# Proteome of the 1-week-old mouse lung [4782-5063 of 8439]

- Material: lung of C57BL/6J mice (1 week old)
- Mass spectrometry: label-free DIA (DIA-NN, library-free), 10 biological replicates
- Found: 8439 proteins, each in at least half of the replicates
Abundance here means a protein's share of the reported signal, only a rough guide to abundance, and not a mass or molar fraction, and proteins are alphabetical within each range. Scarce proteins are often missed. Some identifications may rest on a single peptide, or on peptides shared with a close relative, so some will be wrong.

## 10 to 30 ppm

| gene name | protein name |
| --- | --- |
| Abhd4 | (Lyso)-N-acylphosphatidylethanolamine lipase |
| Adam9 | Disintegrin and metalloproteinase domain-containing protein 9 |
| Afg3l1 | Mitochondrial inner membrane m-AAA protease component AFG3L1 |
| Agap3 | Arf-GAP with GTPase, ANK repeat and PH domain-containing protein 3 |
| Ahi1 | Jouberin |
| Aif1 | Allograft inflammatory factor 1 |
| Ankrd6 | Ankyrin repeat domain-containing protein 6 |
| Ap1s3 | AP-1 complex subunit sigma-3 |
| Arhgap5 | Rho GTPase-activating protein 5 |
| Armc6 | Armadillo repeat-containing protein 6 |
| Armcx3 | Armadillo repeat-containing X-linked protein 3 |
| Arvcf | Splicing regulator ARVCF |
| Atn1 | Atrophin-1 |
| Baz2b | Bromodomain adjacent to zinc finger domain protein 2B |
| Bckdhb | 2-oxoisovalerate dehydrogenase subunit beta, mitochondrial |
| Becn1 | Beclin-1 |
| Bloc1s1 | Biogenesis of lysosome-related organelles complex 1 subunit 1 |
| Bmp2k | BMP-2-inducible protein kinase |
| Brd9 | Bromodomain-containing protein 9 |
| Bsdc1 | BSD domain-containing protein 1 |
| Camk1d | Calcium/calmodulin-dependent protein kinase type 1D |
| Cc2d1a | Coiled-coil and C2 domain-containing protein 1A |
| Ccdc102a | Coiled-coil domain-containing protein 102A |
| Ccdc88a | Girdin |
| Cd1d1 | Antigen-presenting glycoprotein CD1d1 |
| Cd40 | Tumor necrosis factor receptor superfamily member 5 |
| Cdc42bpg | Serine/threonine-protein kinase MRCK gamma |
| Cebpzos | Protein CEBPZOS |
| Cep170b | Centrosomal protein of 170 kDa protein B |
| Cers5 | Ceramide synthase 5 |
| Ces2g | Carboxylic ester hydrolase |
| Cetn3 | Centrin-3 |
| Ciao2a | Cytosolic iron-sulfur assembly component 2A |
| Cln6 | Ceroid-lipofuscinosis, neuronal 6 |
| Clptm1l | Lipid scramblase CLPTM1L |
| Cmtm3 | CKLF-like MARVEL transmembrane domain-containing protein 3 |
| Cmtm4 | CKLF-like MARVEL transmembrane domain-containing protein 4 |
| Cmtm8 | CKLF-like MARVEL transmembrane domain-containing protein 8 |
| Commd1 | COMM domain-containing protein 1 |
| Commd5 | COMM domain-containing protein 5 |
| Ctdspl2 | CTD small phosphatase-like protein 2 |
| Ctif | CBP80/20-dependent translation initiation factor |
| Ctnnbip1 | Beta-catenin-interacting protein 1 |
| Ctu2 | Cytoplasmic tRNA 2-thiolation protein 2 |
| Cwc27 | Spliceosome-associated protein CWC27 homolog |
| Cxxc1 | CXXC-type zinc finger protein 1 |
| D17h6s53e | Uncharacterized protein C6orf47 homolog |
| Dctpp1 | dCTP pyrophosphatase 1 |
| Dcun1d5 | DCN1-like protein 5 |
| Ddrgk1 | DDRGK domain-containing protein 1 |
| Dennd10 | DENN domain-containing protein 10 |
| Derpc | Decreased expression in renal and prostate cancer protein |
| Dffa | DNA fragmentation factor subunit alpha |
| Dgkz | Diacylglycerol kinase zeta |
| Dhcr24 | Delta(24)-sterol reductase |
| Dhrs11 | Dehydrogenase/reductase SDR family member 11 |
| Dhx16 | RNA helicase |
| Dimt1 | Dimethyladenosine transferase |
| Dipk1b | Divergent protein kinase domain 1B |
| Dnaaf5 | Dynein axonemal assembly factor 5 |
| Dnajc24 | DnaJ homolog subfamily C member 24 |
| Dpagt1 | UDP-N-acetylglucosamine--dolichyl-phosphate N-acetylglucosaminephosphotransferase |
| Dst | Dystonin |
| Dvl3 | Segment polarity protein dishevelled homolog DVL-3 |
| Eef1akmt1 | EEF1A lysine methyltransferase 1 |
| Egln1 | Egl nine homolog 1 |
| Ehmt2 | Histone-lysine N-methyltransferase EHMT2 |
| Elapor1 | Endosome/lysosome-associated apoptosis and autophagy regulator 1 |
| Endog | Endonuclease G, mitochondrial |
| Engase | Cytosolic endo-beta-N-acetylglucosaminidase |
| Enpp4 | Bis(5'-adenosyl)-triphosphatase enpp4 |
| Epha1 | Ephrin type-A receptor 1 |
| Erbb2 | Receptor tyrosine-protein kinase erbB-2 |
| Ergic2 | Endoplasmic reticulum-Golgi intermediate compartment protein 2 |
| Erlec1 | Endoplasmic reticulum lectin 1 |
| Esrp2 | Epithelial splicing regulatory protein 2 |
| Exog | Nuclease EXOG, mitochondrial |
| Exosc1 | Exosome complex component CSL4 |
| Exosc3 | Exosome complex component RRP40 |
| Fam120c | Constitutive coactivator of PPAR-gamma-like protein 2 |
| Fam171a2 | Protein FAM171A2 |
| Fam174b | Membrane protein FAM174B |
| Fam20b | Glycosaminoglycan xylosylkinase |
| Fbxo3 | F-box only protein 3 |
| Fbxw8 | F-box/WD repeat-containing protein 8 |
| Foxf1 | Forkhead box protein F1 |
| Foxp1 | Forkhead box protein P1 |
| Frem1 | FRAS1-related extracellular matrix protein 1 |
| Fyn | Tyrosine-protein kinase Fyn |
| Gabarap | Gamma-aminobutyric acid receptor-associated protein |
| Gabarapl1 | Gamma-aminobutyric acid receptor-associated protein-like 1 |
| Gal3st2 | Galactose-3-O-sulfotransferase 2 |
| Garre1 | Granule-associated Rac and RHOG effector 1 |
| Gcat | 2-amino-3-ketobutyrate coenzyme A ligase, mitochondrial |
| Get1 | Guided entry of tail-anchored proteins factor 1 |
| Gfer | FAD-linked sulfhydryl oxidase ALR |
| Ggcx | Vitamin K-dependent gamma-carboxylase |
| Gimap1 | GTPase IMAP family member 1 |
| Gimap9 | GTPase IMAP family member 9 |
| Golm2 | Protein GOLM2 |
| Gpc1 | Glypican-1 |
| Gpsm3 | G-protein-signaling modulator 3 |
| Grsf1 | G-rich sequence factor 1 |
| Gtf2e1 | General transcription factor IIE subunit 1 |
| Gtf3c2 | General transcription factor 3C polypeptide 2 |
| Gucy1a2 | Guanylate cyclase |
| H2-Eb1 | H-2 class II histocompatibility antigen, E-B beta chain |
| Habp2 | Factor VII-activating protease |
| Hdac3 | Histone deacetylase 3 |
| Hemk2 | Methyltransferase HEMK2 |
| Hint3 | Adenosine 5'-monophosphoramidase HINT3 |
| Hira | Protein HIRA |
| Hmgn2 | Non-histone chromosomal protein HMG-17 |
| Htra1 | Serine protease HTRA1 |
| Ifi204 | Interferon-activable protein 204 |
| Ifih1 | Interferon-induced helicase C domain-containing protein 1 |
| Ighv6-3 | Immunoglobulin heavy variable 6-3 |
| Igkv4-61 | Immunoglobulin kappa chain variable 4-61 |
| Igtp | Immunity-related GTPase family M protein 3 |
| Ikbkg | NF-kappa-B essential modulator |
| Ints9 | Integrator complex subunit 9 |
| Itga7 | Integrin alpha-7 |
| Itgb6 | Integrin beta-6 |
| Jam3 | Junctional adhesion molecule C |
| Kiaa0319l | Dyslexia-associated protein KIAA0319-like protein |
| Kif1c | Kinesin-like protein KIF1C |
| Kif3a | Kinesin-like protein KIF3A |
| Klf13 | Krueppel-like factor 13 |
| Kti12 | Protein KTI12 homolog |
| Ldb1 | LIM domain-binding protein 1 |
| Ldlrap1 | Low density lipoprotein receptor adapter protein 1 |
| Lias | Lipoyl synthase, mitochondrial |
| Lox | Protein-lysine 6-oxidase |
| Lss | Lanosterol synthase |
| Ltbp3 | Latent-transforming growth factor beta-binding protein 3 |
| Mak16 | Protein MAK16 homolog |
| Map3k11 | Mitogen-activated protein kinase kinase kinase 11 |
| Map3k12 | Mitogen-activated protein kinase kinase kinase 12 |
| Matn4 | Matrilin-4 |
| Mboat2 | Membrane-bound glycerophospholipid O-acyltransferase 2 |
| Mcat | Malonyl-CoA-acyl carrier protein transacylase, mitochondrial |
| Mcc | Mutated in colorectal cancers |
| Med30 | Mediator of RNA polymerase II transcription subunit 30 |
| Mef2d | Myocyte-specific enhancer factor 2D |
| Mmp9 | Matrix metalloproteinase-9 |
| Mndal | Myeloid cell nuclear differentiation antigen-like protein |
| Mrpl13 | Large ribosomal subunit protein uL13m |
| Mrpl22 | Large ribosomal subunit protein uL22m |
| Mrps23 | Small ribosomal subunit protein mS23 |
| Mrps27 | Small ribosomal subunit protein mS27 |
| Msto1 | Protein misato homolog 1 |
| Mtmr14 | Phosphatidylinositol-3,5-bisphosphate 3-phosphatase MTMR14 |
| Mzt2 | Mitotic-spindle organizing protein 2 |
| Nadk | NAD kinase |
| Nbea | Neurobeachin |
| Ncaph2 | Condensin-2 complex subunit H2 |
| Ncf1 | Neutrophil cytosol factor 1 |
| Ncf4 | Neutrophil cytosol factor 4 |
| Nhsl3 | NHS-like protein 3 |
| Nkiras2 | NF-kappa-B inhibitor-interacting Ras-like protein 2 |
| Nlgn2 | Neuroligin-2 |
| Ntan1 | Protein N-terminal asparagine amidohydrolase |
| Nvl | Nuclear valosin-containing protein-like |
| Ociad2 | OCIA domain-containing protein 2 |
| Or12e10 | Olfactory receptor |
| Ormdl2 | ORM1-like protein 2 |
| Osbpl3 | Oxysterol-binding protein-related protein 3 |
| Osbpl5 | Oxysterol-binding protein-related protein 5 |
| P3h4 | Endoplasmic reticulum protein SC65 |
| Pank2 | Pantothenate kinase 2, mitochondrial |
| Paxbp1 | PAX3- and PAX7-binding protein 1 |
| Pctp | Phosphatidylcholine transfer protein |
| Pde4d | 3',5'-cyclic-AMP phosphodiesterase 4D |
| Pdpk1 | 3-phosphoinositide-dependent protein kinase 1 |
| Pfkfb4 | 6-phosphofructo-2-kinase/fructose-2,6-bisphosphatase 4 |
| Phf3 | PHD finger protein 3 |
| Phkb | Phosphorylase b kinase regulatory subunit beta |
| Pkd2 | Polycystin-2 |
| Plekha1 | Pleckstrin homology domain-containing family A member 1 |
| Plekha2 | Pleckstrin homology domain-containing family A member 2 |
| Plekha6 | Pleckstrin homology domain-containing family A member 6 |
| Plxnd1 | Plexin-D1 |
| Ppan | Suppressor of SWI4 1 homolog |
| Ppil2 | RING-type E3 ubiquitin-protein ligase PPIL2 |
| Ppp1r13l | RelA-associated inhibitor |
| Ppp1r14b | Protein phosphatase 1 regulatory subunit 14B |
| Ppp1r3d | Protein phosphatase 1 regulatory subunit |
| Prkd3 | Serine/threonine-protein kinase D3 |
| Prtn3 | Myeloblastin |
| Pxk | PX domain-containing protein kinase-like protein |
| Q80WR5 | UPF0688 protein C1orf174 homolog |
| Q80X32 | UPF0461 protein C5orf24 homolog |
| Q9CYI0 | Protein Njmu-R1 |
| Q9D937 | Uncharacterized protein C11orf98 homolog |
| Rab11fip5 | Rab11 family-interacting protein 5 |
| Rab31 | Ras-related protein Rab-31 |
| Rars2 | Probable arginine--tRNA ligase, mitochondrial |
| Rhag | Ammonium transporter Rh type A |
| Rmnd5a | E3 ubiquitin-protein ligase RMND5A |
| Rnaseh2a | Ribonuclease H2 subunit A |
| Rnaseh2c | Ribonuclease H2 subunit C |
| Rnf113a2 | Ring finger protein 113A2 |
| Rnf214 | RING finger protein 214 |
| Rpp38 | Ribonuclease P protein subunit p38 |
| Rprd2 | Regulation of nuclear pre-mRNA domain-containing protein 2 |
| Rrp12 | RRP12-like protein |
| Rrp9 | U3 small nucleolar RNA-interacting protein 2 |
| Rwdd4 | RWD domain-containing protein 4 |
| Saal1 | Protein SAAL1 |
| Scel | Sciellin |
| Scn8a | Sodium channel protein type 8 subunit alpha |
| Sec11c | Signal peptidase complex catalytic subunit SEC11C |
| Senp1 | Sentrin-specific protease 1 |
| Sephs2 | Selenide, water dikinase 2 |
| Setd7 | Histone-lysine N-methyltransferase SETD7 |
| Sgf29 | SAGA-associated factor 29 |
| Sh2b1 | SH2B adapter protein 1 |
| Siae | Sialate O-acetylesterase |
| Siglec1 | Sialoadhesin |
| Sil1 | Nucleotide exchange factor SIL1 |
| Slc25a36 | Solute carrier family 25 member 36 |
| Slc35b4 | Nucleotide sugar transporter SLC35B4 |
| Slc39a10 | Zinc transporter ZIP10 |
| Slfn9 | Schlafen family member 9 |
| Slirp | SRA stem-loop-interacting RNA-binding protein, mitochondrial |
| Sod3 | Extracellular superoxide dismutase [Cu-Zn] |
| Sowahc | Ankyrin repeat domain-containing protein SOWAHC |
| Sp100 | Nuclear autoantigen Sp-100 |
| Spart | Spartin |
| Sptbn4 | Spectrin beta chain |
| Sptlc1 | Serine palmitoyltransferase 1 |
| Srpk2 | SRSF protein kinase 2 |
| Ssbp2 | Single-stranded DNA-binding protein 2 |
| Stam2 | Signal transducing adapter molecule 2 |
| Stard13 | StAR-related lipid transfer protein 13 |
| Tada3 | Transcriptional adapter 3 |
| Tbc1d10a | TBC1 domain family member 10A |
| Tbk1 | Serine/threonine-protein kinase TBK1 |
| Terf2ip | Telomeric repeat-binding factor 2-interacting protein 1 |
| Tex10 | Testis-expressed protein 10 |
| Tgtp2/Tgtp1 | T-cell-specific guanine nucleotide triphosphate-binding protein 2 |
| Thg1l | Probable tRNA(His) guanylyltransferase |
| Timm21 | Mitochondrial import inner membrane translocase subunit Tim21 |
| Tmem126a | Transmembrane protein 126A |
| Tmem163 | Transmembrane protein 163 |
| Tmem50b | Transmembrane protein 50B |
| Tmlhe | Trimethyllysine dioxygenase, mitochondrial |
| Tmod2 | Tropomodulin-2 |
| Tmub1 | Transmembrane and ubiquitin-like domain-containing protein 1 |
| Tor3a | Torsin-3A |
| Tpx2 | Targeting protein for Xklp2 |
| Trafd1 | TRAF-type zinc finger domain-containing protein 1 |
| Trim33 | E3 ubiquitin-protein ligase TRIM33 |
| Tspan4 | Tetraspanin-4 |
| Ttc39b | Tetratricopeptide repeat protein 39B |
| Ttc4 | Tetratricopeptide repeat protein 4 |
| Tubgcp3 | Gamma-tubulin complex component 3 |
| Tut7 | Terminal uridylyltransferase 7 |
| Twsg1 | Twisted gastrulation protein homolog 1 |
| Txnrd3 | Thioredoxin reductase 3 |
| Tyms | Thymidylate synthase |
| Ube2c | Ubiquitin-conjugating enzyme E2 C |
| Ube2g2 | Ubiquitin-conjugating enzyme E2 G2 |
| Ubl7 | Ubiquitin-like protein 7 |
| Usp19 | Ubiquitin carboxyl-terminal hydrolase 19 |
| Vma22 | Vacuolar ATPase assembly protein VMA22 |
| Vps37b | Vacuolar protein sorting-associated protein 37B |
| Wdr12 | Ribosome biogenesis protein WDR12 |
| Wdr44 | WD repeat-containing protein 44 |
| Wdr7 | WD repeat-containing protein 7 |
| Wfs1 | Wolframin |
| Wipf3 | WAS/WASL-interacting protein family member 3 |
| Wipi2 | WD repeat domain phosphoinositide-interacting protein 2 |
| Zfhx4 | Zinc finger homeobox protein 4 |
| Zfyve16 | Zinc finger FYVE domain-containing protein 16 |
| Zfyve21 | Zinc finger FYVE domain-containing protein 21 |
| Zmym4 | Zinc finger MYM-type protein 4 |
| Znf148 | Zinc finger protein 148 |
| Znf532 | Zinc finger protein 532 |
| Znf593 | Zinc finger protein 593 |
| Znfx1 | NFX1-type zinc finger-containing protein 1 |
| Zswim8 | Zinc finger SWIM domain-containing protein 8 |